# Arabidopsis thaliana Probable ethanolamine kinase (EMB1187)

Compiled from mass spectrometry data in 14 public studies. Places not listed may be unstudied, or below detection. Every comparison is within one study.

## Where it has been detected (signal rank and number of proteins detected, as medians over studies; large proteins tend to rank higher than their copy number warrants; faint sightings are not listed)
• shoot; rank 1200 of 5000 (2 studies, 160 to 2300)
• leaf epidermis; rank 1800 of 3700 (1 study)
• rosette; rank 2300 of 4600 (2 studies, 1900 to 2600)
• root; rank 3100 of 7100 (4 studies, 2200 to 4300)
• seedling; rank 3000 of 5700 (6 studies, 2300 to 3600)
• seed; rank 4400 of 7800 (1 study)

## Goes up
• nitrogen starvation vs control with nitrogen — Arabidopsis thaliana Col-0 plants — 1.7x (n=4)
• nitrogen starvation vs control with nitrogen, in atg5 knockout — Arabidopsis thaliana plants — 1.9x (n=4)
• nitrogen starvation vs control with nitrogen, in atg7 knockout — Arabidopsis thaliana plants — 1.9x (n=4)
• nitrogen starvation vs control with nitrogen, in atg8 nine-gene mutant — Arabidopsis thaliana plants — 1.8x (n=4)